Title: Acbd4 – Acyl-CoA-binding domain-containing protein 4 in Rattus norvegicus

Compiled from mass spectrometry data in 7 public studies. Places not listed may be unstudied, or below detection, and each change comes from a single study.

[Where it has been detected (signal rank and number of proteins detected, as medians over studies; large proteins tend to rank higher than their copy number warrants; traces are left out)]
• kidney tubules | no. 1800 of 5900 (1 study)
• liver | no. 2400 of 5600 (2 studies, 2200 to 2500)
• kidney | no. 3200 of 7300 (3 studies, 3100 to 3700)
• INS-1E cells | no. 4600 of 10000 (1 study)
• brain | no. 3800 of 6100 (2 studies, 2700 to 4900)
• glomerulus | no. 4000 of 6200 (1 study)

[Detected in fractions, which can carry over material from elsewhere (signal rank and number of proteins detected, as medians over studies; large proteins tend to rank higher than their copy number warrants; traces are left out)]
• INS-1E cells, membranes | no. 2700 of 9300 (1 study)

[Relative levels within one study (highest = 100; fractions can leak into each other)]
• fractions of INS-1E cells: membranes 100, whole 41, nucleus 27

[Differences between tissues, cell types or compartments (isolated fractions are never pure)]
• membrane fraction vs total lysate — Rattus norvegicus INS-1E cells — 1.9-fold higher (n=3)
• nucleus vs total lysate — Rattus norvegicus INS-1E cells — 1.6-fold lower (n=3)
• tubules vs glomeruli, after ex vivo perifusion — Rattus norvegicus — 8.7-fold higher (n=3)